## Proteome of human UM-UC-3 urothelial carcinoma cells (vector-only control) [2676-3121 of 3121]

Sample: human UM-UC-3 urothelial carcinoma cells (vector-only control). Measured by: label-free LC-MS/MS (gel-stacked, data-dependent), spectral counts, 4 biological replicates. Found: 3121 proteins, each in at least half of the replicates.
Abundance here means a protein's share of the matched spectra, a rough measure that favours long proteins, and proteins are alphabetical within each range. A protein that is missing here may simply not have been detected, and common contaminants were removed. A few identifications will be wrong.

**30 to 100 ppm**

| gene name | protein |
| --- | --- |
| AAK1 | AP2-associated protein kinase 1 |
| AAMP | Angio-associated migratory cell protein |
| AAR2 | Protein AAR2 homolog |
| ABCB10 | ATP-binding cassette sub-family B member 10, mitochondrial |
| ABI1 | Abl interactor 1 |
| ADA | Adenosine deaminase |
| AGO2 | Protein argonaute-2 |
| AK6 | Adenylate kinase isoenzyme 6 |
| AKAP8L | A-kinase anchor protein 8-like |
| AKT1S1 | Proline-rich AKT1 substrate 1 |
| ALKBH5 | RNA demethylase ALKBH5 |
| ANK3 | Ankyrin-3 |
| AP3S1 | AP-3 complex subunit sigma-1 |
| APOOL | MICOS complex subunit MIC27 |
| APTX | Aprataxin |
| ARF6 | ADP-ribosylation factor 6 |
| ARFGEF2 | Brefeldin A-inhibited guanine nucleotide-exchange protein 2 |
| ARG2 | Arginase-2, mitochondrial |
| ARHGAP35 | Rho GTPase-activating protein 35 |
| ARHGEF7 | Rho guanine nucleotide exchange factor 7 |
| ARL2 | ADP-ribosylation factor-like protein 2 |
| ARL8B | ADP-ribosylation factor-like protein 8B |
| ARMC1 | Armadillo repeat-containing protein 1 |
| ASAP1 | Arf-GAP with SH3 domain, ANK repeat and PH domain-containing protein 1 |
| ASF1B | Histone chaperone ASF1B |
| ASPH | Aspartyl/asparaginyl beta-hydroxylase |
| ATG16L1 | Autophagy-related protein 16-1 |
| ATP5F1D | ATP synthase F(1) complex subunit delta, mitochondrial |
| ATP6AP1 | V-type proton ATPase subunit S1 |
| ATP6V1E1 | V-type proton ATPase subunit E 1 |
| ATP6V1G1 | V-type proton ATPase subunit G 1 |
| ATP6V1H | V-type proton ATPase subunit H |
| BLVRB | Flavin reductase (NADPH) |
| BMS1 | Ribosome biogenesis protein BMS1 homolog |
| BPNT2 | Golgi-resident adenosine 3',5'-bisphosphate 3'-phosphatase |
| BROX | BRO1 domain-containing protein BROX |
| CCNH | Cyclin-H |
| CDC42BPB | Serine/threonine-protein kinase MRCK beta |
| CDK11B | Cyclin-dependent kinase 11B |
| CDK5RAP1 | Mitochondrial tRNA methylthiotransferase CDK5RAP1 |
| CENPB | Major centromere autoantigen B |
| CEP164 | Centrosomal protein of 164 kDa |
| CHAF1A | Chromatin assembly factor 1 subunit A |
| CHCHD2 | Coiled-coil-helix-coiled-coil-helix domain-containing protein 2 |
| CHEK1 | Serine/threonine-protein kinase Chk1 |
| CHP1 | Calcineurin B homologous protein 1 |
| CHRAC1 | Chromatin accessibility complex protein 1 |
| CHUK | Inhibitor of nuclear factor kappa-B kinase subunit alpha |
| CIAO2B | Cytosolic iron-sulfur assembly component 2B |
| CISD1 | CDGSH iron-sulfur domain-containing protein 1 |
| CIT | Citron Rho-interacting kinase |
| CLCC1 | Chloride channel CLIC-like protein 1 |
| CLPTM1L | Lipid scramblase CLPTM1L |
| CMSS1 | Protein CMSS1 |
| CNOT3 | CCR4-NOT transcription complex subunit 3 |
| COG4 | Conserved oligomeric Golgi complex subunit 4 |
| COG5 | Conserved oligomeric Golgi complex subunit 5 |
| COG8 | Conserved oligomeric Golgi complex subunit 8 |
| COMMD5 | COMM domain-containing protein 5 |
| COQ9 | Ubiquinone biosynthesis protein COQ9, mitochondrial |
| COX15 | Heme A synthase COX15 |
| COX7A2L | Cytochrome c oxidase subunit 7A2-like, mitochondrial |
| CPPED1 | Serine/threonine-protein phosphatase CPPED1 |
| CPT2 | Carnitine O-palmitoyltransferase 2, mitochondrial |
| CTDSPL2 | CTD small phosphatase-like protein 2 |
| CWC22 | Pre-mRNA-splicing factor CWC22 homolog |
| DAG1 | Dystroglycan 1 |
| DAGLB | Diacylglycerol lipase-beta |
| DCAF1 | DDB1- and CUL4-associated factor 1 |
| DCP1A | mRNA-decapping enzyme 1A |
| DDX10 | Probable ATP-dependent RNA helicase DDX10 |
| DDX24 | ATP-dependent RNA helicase DDX24 |
| DHRS4 | Dehydrogenase/reductase SDR family member 4 |
| DHX40 | Probable ATP-dependent RNA helicase DHX40 |
| DIABLO | Diablo IAP-binding mitochondrial protein |
| DIMT1 | Dimethyladenosine transferase |
| DIS3L2 | DIS3-like exonuclease 2 |
| DLGAP4 | Disks large-associated protein 4 |
| DNAJB12 | DnaJ homolog subfamily B member 12 |
| DNAJC17 | DnaJ homolog subfamily C member 17 |
| DNAJC2 | DnaJ homolog subfamily C member 2 |
| DNAJC3 | DnaJ homolog subfamily C member 3 |
| DOCK1 | Dedicator of cytokinesis protein 1 |
| DPH2 | 2-(3-amino-3-carboxypropyl)histidine synthase subunit 2 |
| DPY30 | Protein dpy-30 homolog |
| DYM | Dymeclin |
| EBP | 3-beta-hydroxysteroid-Delta(8),Delta(7)-isomerase |
| ECSIT | Evolutionarily conserved signaling intermediate in Toll pathway, mitochondrial |
| ECT2 | Protein ECT2 |
| EEFSEC | Selenocysteine-specific elongation factor |
| EIF2B2 | Translation initiation factor eIF2B subunit beta |
| EIF5A2 | Eukaryotic translation initiation factor 5A-2 |
| EIPR1 | EARP and GARP complex-interacting protein 1 |
| EMC4 | ER membrane protein complex subunit 4 |
| EMC7 | Endoplasmic reticulum membrane protein complex subunit 7 |
| ENAH | Protein enabled homolog |
| EPM2AIP1 | EPM2A-interacting protein 1 |
| ERAP2 | Endoplasmic reticulum aminopeptidase 2 |
| ERCC4 | DNA repair endonuclease XPF |
| EXOC1 | Exocyst complex component 1 |
| EXOC3 | Exocyst complex component 3 |
| F8A1 | 40-kDa huntingtin-associated protein |
| FAR1 | Fatty acyl-CoA reductase 1 |
| FARS2 | Phenylalanine--tRNA ligase, mitochondrial |
| FBXO21 | F-box only protein 21 |
| FBXO22 | F-box only protein 22 |
| FIP1L1 | Pre-mRNA 3'-end-processing factor FIP1 |
| FNDC3A | Fibronectin type-III domain-containing protein 3A |
| FOCAD | Focadhesin |
| FRG1 | Protein FRG1 |
| FTH1 | Ferritin heavy chain |
| FUCA2 | Plasma alpha-L-fucosidase |
| GAA | Lysosomal alpha-glucosidase |
| GADD45GIP1 | Large ribosomal subunit protein mL64 |
| GALNT16 | Polypeptide N-acetylgalactosaminyltransferase 16 |
| GATD3 | Glutamine amidotransferase-like class 1 domain-containing protein 3, mitochondrial |
| GBA1 | Lysosomal acid glucosylceramidase |
| GCFC2 | Intron Large complex component GCFC2 |
| GCLM | Glutamate--cysteine ligase regulatory subunit |
| GGCX | Vitamin K-dependent gamma-carboxylase |
| GINS3 | DNA replication complex GINS protein PSF3 |
| GLA | Alpha-galactosidase A |
| GLRX5 | Glutaredoxin-related protein 5, mitochondrial |
| GLT8D1 | Glycosyltransferase 8 domain-containing protein 1 |
| GLYR1 | Cytokine-like nuclear factor N-PAC |
| GNAQ | Guanine nucleotide-binding protein G(q) subunit alpha |
| GNB4 | Guanine nucleotide-binding protein subunit beta-4 |
| GOLGA5 | Golgin subfamily A member 5 |
| GOLIM4 | Golgi integral membrane protein 4 |
| GSK3A | Glycogen synthase kinase-3 alpha |
| GSTK1 | Glutathione S-transferase kappa 1 |
| GTF2B | Transcription initiation factor IIB |
| GTF2H2C | General transcription factor IIH subunit 2-like protein |
| GTF3C2 | General transcription factor 3C polypeptide 2 |
| HEBP2 | Heme-binding protein 2 |
| HEXIM1 | Protein HEXIM1 |
| HIF1AN | Hypoxia-inducible factor 1-alpha inhibitor |
| HINT1 | Adenosine 5'-monophosphoramidase HINT1 |
| HIP1 | Huntingtin-interacting protein 1 |
| HIRIP3 | HIRA-interacting protein 3 |
| HP1BP3 | Heterochromatin protein 1-binding protein 3 |
| HSD17B8 | (3R)-3-hydroxyacyl-CoA dehydrogenase |
| HSPA14 | Heat shock 70 kDa protein 14 |
| HTATIP2 | Protein HTATIP2 |
| IFIT5 | Interferon-induced protein with tetratricopeptide repeats 5 |
| INPP5B | Type II inositol 1,4,5-trisphosphate 5-phosphatase |
| INPP5K | Inositol polyphosphate 5-phosphatase K |
| INTS13 | Integrator complex subunit 13 |
| IPO11 | Importin-11 |
| ISCU | Iron-sulfur cluster assembly enzyme ISCU |
| KAT7 | Histone acetyltransferase KAT7 |
| KCMF1 | E3 ubiquitin-protein ligase KCMF1 |
| KIAA2013 | Uncharacterized protein KIAA2013 |
| KIF13B | Kinesin-like protein KIF13B |
| KMT2A | Histone-lysine N-methyltransferase 2A |
| KRT19 | Keratin, type I cytoskeletal 19 |
| KTI12 | Protein KTI12 homolog |
| KYAT3 | Kynurenine--oxoglutarate transaminase 3 |
| LAMTOR1 | Ragulator complex protein LAMTOR1 |
| LANCL2 | LanC-like protein 2 |
| LARP4B | La-related protein 4B |
| LARP7 | La-related protein 7 |
| LDLR | Low-density lipoprotein receptor |
| LIMA1 | LIM domain and actin-binding protein 1 |
| LIPA | Lysosomal acid lipase/cholesteryl ester hydrolase |
| LMAN2L | VIP36-like protein |
| LMO7 | LIM domain only protein 7 |
| LONP2 | Lon protease homolog 2, peroxisomal |
| LRBA | Lipopolysaccharide-responsive and beige-like anchor protein |
| LRPAP1 | Alpha-2-macroglobulin receptor-associated protein |
| LYAR | Cell growth-regulating nucleolar protein |
| LYRM7 | Complex III assembly factor LYRM7 |
| MAGED2 | Melanoma-associated antigen D2 |
| MAGT1 | Dolichyl-diphosphooligosaccharide--protein glycosyltransferase subunit MAGT1 |
| MAP2K4 | Dual specificity mitogen-activated protein kinase kinase 4 |
| MAP4K4 | Mitogen-activated protein kinase kinase kinase kinase 4 |
| MAPK3 | Mitogen-activated protein kinase 3 |
| MARS2 | Methionine--tRNA ligase, mitochondrial |
| MCCC1 | Methylcrotonoyl-CoA carboxylase subunit alpha, mitochondrial |
| MCU | Calcium uniporter protein, mitochondrial |
| ME3 | NADP-dependent malic enzyme, mitochondrial |
| MEAK7 | MTOR-associated protein MEAK7 |
| MED1 | Mediator of RNA polymerase II transcription subunit 1 |
| MED12 | Mediator of RNA polymerase II transcription subunit 12 |
| MED17 | Mediator of RNA polymerase II transcription subunit 17 |
| MED24 | Mediator of RNA polymerase II transcription subunit 24 |
| MEN1 | Menin |
| METTL3 | N(6)-adenosine-methyltransferase catalytic subunit METTL3 |
| MFN1 | Mitofusin-1 |
| MKLN1 | Muskelin |
| MKRN2 | E3 ubiquitin-protein ligase makorin-2 |
| MNAT1 | CDK-activating kinase assembly factor MAT1 |
| MPDZ | Multiple PDZ domain protein |
| MPG | DNA-3-methyladenine glycosylase |
| MPHOSPH10 | U3 small nucleolar ribonucleoprotein protein MPP10 |
| MRPL46 | Large ribosomal subunit protein mL46 |
| MRPL53 | Large ribosomal subunit protein mL53 |
| MRPS15 | Small ribosomal subunit protein uS15m |
| MRPS25 | Small ribosomal subunit protein mS25 |
| MSANTD2 | Myb/SANT-like DNA-binding domain-containing protein 2 |
| MVK | Mevalonate kinase |
| MYO6 | Unconventional myosin-VI |
| NACC1 | Nucleus accumbens-associated protein 1 |
| NAGA | Alpha-N-acetylgalactosaminidase |
| NAGLU | Alpha-N-acetylglucosaminidase |
| NCAPG2 | Condensin-2 complex subunit G2 |
| NCBP2 | Nuclear cap-binding protein subunit 2 |
| NCK1 | SH2/SH3 adapter protein NCK1 |
| NDUFA12 | NADH dehydrogenase [ubiquinone] 1 alpha subcomplex subunit 12 |
| NDUFA6 | NADH dehydrogenase [ubiquinone] 1 alpha subcomplex subunit 6 |
| NDUFB10 | NADH dehydrogenase [ubiquinone] 1 beta subcomplex subunit 10 |
| NDUFB3 | NADH dehydrogenase [ubiquinone] 1 beta subcomplex subunit 3 |
| NELFE | Negative elongation factor E |
| NFIC | Nuclear factor 1 C-type |
| NFS1 | Cysteine desulfurase |
| NGDN | Neuroguidin |
| NGLY1 | Peptide-N(4)-(N-acetyl-beta-glucosaminyl)asparagine amidase |
| NIFK | MKI67 FHA domain-interacting nucleolar phosphoprotein |
| NIPSNAP2 | Protein NipSnap homolog 2 |
| NKRF | NF-kappa-B-repressing factor |
| NME3 | Nucleoside diphosphate kinase 3 |
| NNT | NAD(P) transhydrogenase, mitochondrial |
| NOA1 | Nitric oxide-associated protein 1 |
| NUDT19 | Acyl-coenzyme A diphosphatase NUDT19 |
| NUMB | Protein numb homolog |
| OSBP | Oxysterol-binding protein 1 |
| OSGEP | tRNA N6-adenosine threonylcarbamoyltransferase |
| OSTF1 | Osteoclast-stimulating factor 1 |
| OTULIN | Ubiquitin thioesterase otulin |
| OXA1L | Mitochondrial inner membrane protein OXA1L |
| PAAF1 | Proteasomal ATPase-associated factor 1 |
| PACSIN3 | Protein kinase C and casein kinase substrate in neurons protein 3 |
| PAK4 | Serine/threonine-protein kinase PAK 4 |
| PARN | Poly(A)-specific ribonuclease PARN |
| PAWR | PRKC apoptosis WT1 regulator protein |
| PCCA | Propionyl-CoA carboxylase alpha chain, mitochondrial |
| PDP1 | [Pyruvate dehydrogenase [acetyl-transferring]]-phosphatase 1, mitochondrial |
| PDS5B | Sister chromatid cohesion protein PDS5 homolog B |
| PDXK | Pyridoxal kinase |
| PEX5 | Peroxisomal targeting signal 1 receptor |
| PFDN1 | Prefoldin subunit 1 |
| PHC2 | Polyhomeotic-like protein 2 |
| PHIP | PH-interacting protein |
| PIGS | GPI-anchor transamidase component PIGS |
| PITHD1 | PITH domain-containing protein 1 |
| PITPNA | Phosphatidylinositol transfer protein alpha isoform |
| PKN1 | Serine/threonine-protein kinase N1 |
| PLCB3 | 1-phosphatidylinositol 4,5-bisphosphate phosphodiesterase beta-3 |
| PLEKHA6 | Pleckstrin homology domain-containing family A member 6 |
| PLPBP | Pyridoxal phosphate homeostasis protein |
| PLPP2 | Phospholipid phosphatase 2 |
| PLS1 | Plastin-1 |
| PMM2 | Phosphomannomutase 2 |
| PNKP | Bifunctional polynucleotide phosphatase/kinase |
| POFUT1 | GDP-fucose protein O-fucosyltransferase 1 |
| POLR1B | DNA-directed RNA polymerase I subunit RPA2 |
| POLR1G | DNA-directed RNA polymerase I subunit RPA34 |
| POLRMT | DNA-directed RNA polymerase, mitochondrial |
| POTEF | POTE ankyrin domain family member F |
| PPIF | Peptidyl-prolyl cis-trans isomerase F, mitochondrial |
| PPIG | Peptidyl-prolyl cis-trans isomerase G |
| PPOX | Protoporphyrinogen oxidase |
| PPP4R3B | Serine/threonine-protein phosphatase 4 regulatory subunit 3B |
| PRKAB1 | 5'-AMP-activated protein kinase subunit beta-1 |
| PRP4K | Serine/threonine-protein kinase PRP4 homolog |
| PSEN1 | Presenilin-1 |
| PSMG2 | Proteasome assembly chaperone 2 |
| PSMG3 | Proteasome assembly chaperone 3 |
| PTCD1 | Pentatricopeptide repeat-containing protein 1, mitochondrial |
| PTPN23 | Tyrosine-protein phosphatase non-receptor type 23 |
| PTPRF | Receptor-type tyrosine-protein phosphatase F |
| PUDP | Pseudouridine-5'-phosphatase |
| RAB13 | Ras-related protein Rab-13 |
| RAB3D | Ras-related protein Rab-3D |
| RAB3GAP1 | Rab3 GTPase-activating protein catalytic subunit |
| RABGAP1 | Rab GTPase-activating protein 1 |
| RABGEF1 | Rab5 GDP/GTP exchange factor |
| RAP2B | Ras-related protein Rap-2b |
| RBM19 | Probable RNA-binding protein 19 |
| RBM33 | RNA-binding protein 33 |
| RBMS2 | RNA-binding motif, single-stranded-interacting protein 2 |
| RBMXL1 | RNA binding motif protein, X-linked-like-1 |
| RBX1 | E3 ubiquitin-protein ligase RBX1 |
| RCC1L | RCC1-like G exchanging factor-like protein |
| RELCH | RAB11-binding protein RELCH |
| RHEB | GTP-binding protein Rheb |
| RIGI | Antiviral innate immune response receptor RIG-I |
| RINT1 | RAD50-interacting protein 1 |
| RMDN3 | Regulator of microtubule dynamics protein 3 |
| RNF114 | E3 ubiquitin-protein ligase RNF114 |
| RPAP1 | RNA polymerase II-associated protein 1 |
| RPL32 | Large ribosomal subunit protein eL32 |
| RPL34 | Large ribosomal subunit protein eL34 |
| RPP14 | Ribonuclease P protein subunit p14 |
| RPRD1A | Regulation of nuclear pre-mRNA domain-containing protein 1A |
| RPS6KA4 | Ribosomal protein S6 kinase alpha-4 |
| RRAS | Ras-related protein R-Ras |
| RRP15 | RRP15-like protein |
| RRP1B | Ribosomal RNA processing protein 1 homolog B |
| RUFY1 | RUN and FYVE domain-containing protein 1 |
| SAR1B | Small COPII coat GTPase SAR1B |
| SCAF1 | Splicing factor, arginine/serine-rich 19 |
| SCO1 | Protein SCO1 homolog, mitochondrial |
| SCPEP1 | Retinoid-inducible serine carboxypeptidase |
| SDF2 | Stromal cell-derived factor 2 |
| SEMA4B | Semaphorin-4B |
| SHC1 | SHC-transforming protein 1 |
| SLC16A3 | Monocarboxylate transporter 4 |
| SLC25A1 | Tricarboxylate transport protein, mitochondrial |
| SLC25A19 | Mitochondrial thiamine pyrophosphate carrier |
| SLC30A7 | Zinc transporter 7 |
| SLC38A1 | Sodium-coupled neutral amino acid symporter 1 |
| SLC39A14 | Metal cation symporter ZIP14 |
| SMARCAD1 | SWI/SNF-related matrix-associated actin-dependent regulator of chromatin subfamily A containing DEAD/H box 1 |
| SMC6 | Structural maintenance of chromosomes protein 6 |
| SMN1 | Survival motor neuron protein |
| SMPD4 | Sphingomyelin phosphodiesterase 4 |
| SMYD3 | Histone-lysine N-methyltransferase SMYD3 |
| SNRPC | U1 small nuclear ribonucleoprotein C |
| SPAG5 | Sperm-associated antigen 5 |
| SPATS2 | Spermatogenesis-associated serine-rich protein 2 |
| SPC24 | Kinetochore protein Spc24 |
| SPCS2 | Signal peptidase complex subunit 2 |
| SPEN | Msx2-interacting protein |
| SPG21 | Maspardin |
| SRA1 | Steroid receptor RNA activator 1 |
| SRPK2 | SRSF protein kinase 2 |
| STRN | Striatin |
| STX5 | Syntaxin-5 |
| STX8 | Syntaxin-8 |
| STXBP4 | Syntaxin-binding protein 4 |
| TAF9 | Transcription initiation factor TFIID subunit 9 |
| TAP2 | Antigen peptide transporter 2 |
| TAPBPL | Tapasin-related protein |
| TBC1D24 | TBC1 domain family member 24 |
| TBC1D5 | TBC1 domain family member 5 |
| TBC1D9B | TBC1 domain family member 9B |
| TBCA | Tubulin-specific chaperone A |
| TBCC | Tubulin-specific chaperone C |
| TERF2IP | Telomeric repeat-binding factor 2-interacting protein 1 |
| TIA1 | Cytotoxic granule associated RNA binding protein TIA1 |
| TIGAR | Fructose-2,6-bisphosphatase TIGAR |
| TIMM23 | Mitochondrial import inner membrane translocase subunit Tim23 |
| TLE3 | Transducin-like enhancer protein 3 |
| TLN2 | Talin-2 |
| TM9SF1 | Transmembrane 9 superfamily member 1 |
| TMEM161A | Transmembrane protein 161A |
| TMEM167A | Protein kish-A |
| TMX4 | Thioredoxin-related transmembrane protein 4 |
| TNS3 | Tensin-3 |
| TOPBP1 | DNA topoisomerase 2-binding protein 1 |
| TOR3A | Torsin-3A |
| TPM1 | Tropomyosin alpha-1 chain |
| TPMT | Thiopurine S-methyltransferase |
| TPRKB | EKC/KEOPS complex subunit TPRKB |
| TRABD | TraB domain-containing protein |
| TRAPPC5 | Trafficking protein particle complex subunit 5 |
| TRIM16 | Tripartite motif-containing protein 16 |
| TRRAP | Transformation/transcription domain-associated protein |
| TRUB2 | Pseudouridylate synthase TRUB2, mitochondrial |
| TSC1 | Hamartin |
| TSR3 | 18S rRNA aminocarboxypropyltransferase |
| TXNDC12 | Thioredoxin domain-containing protein 12 |
| TXNL4A | Thioredoxin-like protein 4A |
| UBE2C | Ubiquitin-conjugating enzyme E2 C |
| UBE4B | Ubiquitin conjugation factor E4 B |
| UBFD1 | Ubiquitin domain-containing protein UBFD1 |
| UBL7 | Ubiquitin-like protein 7 |
| UBXN6 | UBX domain-containing protein 6 |
| UFSP2 | Ufm1-specific protease 2 |
| UROD | Uroporphyrinogen decarboxylase |
| USP19 | Ubiquitin carboxyl-terminal hydrolase 19 |
| VKORC1 | Vitamin K epoxide reductase complex subunit 1 |
| VPS26C | Vacuolar protein sorting-associated protein 26C |
| WARS2 | Tryptophan--tRNA ligase, mitochondrial |
| WASL | Actin nucleation-promoting factor WASL |
| WDR26 | WD repeat-containing protein 26 |
| WDR6 | tRNA (34-2'-O)-methyltransferase regulator WDR6 |
| WFS1 | Wolframin |
| XPO4 | Exportin-4 |
| XRN1 | 5'-3' exoribonuclease 1 |
| YTHDC1 | YTH domain-containing protein 1 |
| YTHDF3 | YTH domain-containing family protein 3 |
| ZC3H15 | Zinc finger CCCH domain-containing protein 15 |
| ZNF638 | Zinc finger protein 638 |

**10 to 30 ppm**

| gene | name |
| --- | --- |
| ABCA2 | ATP-binding cassette sub-family A member 2 |
| AHCTF1 | Protein ELYS |
| ANAPC5 | Anaphase-promoting complex subunit 5 |
| APOL2 | Apolipoprotein L2 |
| BCKDHA | 2-oxoisovalerate dehydrogenase subunit alpha, mitochondrial |
| CCNK | Cyclin-K |
| CEP43 | Centrosomal protein 43 |
| CFAP36 | Cilia- and flagella-associated protein 36 |
| CNOT7 | CCR4-NOT transcription complex subunit 7 |
| COX20 | Cytochrome c oxidase assembly protein COX20, mitochondrial |
| CWC27 | Spliceosome-associated protein CWC27 homolog |
| DIAPH2 | Protein diaphanous homolog 2 |
| DLG1 | Disks large homolog 1 |
| DNAJC5 | DnaJ homolog subfamily C member 5 |
| FANCD2 | Fanconi anemia group D2 protein |
| FNTB | Protein farnesyltransferase subunit beta |
| FOXK1 | Forkhead box protein K1 |
| FTL | Ferritin light chain |
| FTSJ1 | tRNA (cytidine(32)/guanosine(34)-2'-O)-methyltransferase |
| GPN1 | GPN-loop GTPase 1 |
| H1-2 | Histone H1.2 |
| HAUS6 | HAUS augmin-like complex subunit 6 |
| HNRNPH2 | Heterogeneous nuclear ribonucleoprotein H2 |
| IQGAP3 | Ras GTPase-activating-like protein IQGAP3 |
| JAM3 | Junctional adhesion molecule C |
| KCTD5 | BTB/POZ domain-containing protein KCTD5 |
| KDELR1 | ER lumen protein-retaining receptor 1 |
| LENG8 | Leukocyte receptor cluster member 8 |
| MRPL40 | Large ribosomal subunit protein mL40 |
| MRPS11 | Small ribosomal subunit protein uS11m |
| MTPN | Myotrophin |
| MTR | Methionine synthase |
| NOP14 | Nucleolar protein 14 |
| NR3C1 | Glucocorticoid receptor |
| NRBP1 | Nuclear receptor-binding protein |
| PDF | Peptide deformylase, mitochondrial |
| PEX14 | Peroxisomal membrane protein PEX14 |
| POLR3H | DNA-directed RNA polymerase III subunit RPC8 |
| PPP1R8 | Nuclear inhibitor of protein phosphatase 1 |
| PSMB9 | Proteasome subunit beta type-9 |
| QTRT1 | Queuine tRNA-ribosyltransferase catalytic subunit 1 |
| RFC4 | Replication factor C subunit 4 |
| SAMD4B | Protein Smaug homolog 2 |
| SEPHS1 | Selenide, water dikinase 1 |
| SHMT1 | Serine hydroxymethyltransferase, cytosolic |
| SLC35B2 | Adenosine 3'-phospho 5'-phosphosulfate transporter 1 |
| SLU7 | Pre-mRNA-splicing factor SLU7 |
| SPAG7 | Sperm-associated antigen 7 |
| STAU2 | Double-stranded RNA-binding protein Staufen homolog 2 |
| TAP1 | Antigen peptide transporter 1 |
| TOMM20 | Mitochondrial import receptor subunit TOM20 homolog |
| TP53RK | EKC/KEOPS complex subunit TP53RK |
| TPM2 | Tropomyosin beta chain |
| TTC27 | Tetratricopeptide repeat protein 27 |
| TTF2 | Transcription termination factor 2 |
| UBE3C | Ubiquitin-protein ligase E3C |
| UBXN4 | UBX domain-containing protein 4 |
| URB2 | Unhealthy ribosome biogenesis protein 2 homolog |
| WDR74 | WD repeat-containing protein 74 |
| XIAP | E3 ubiquitin-protein ligase XIAP |
| ZFP42 | Zinc finger protein 42 homolog |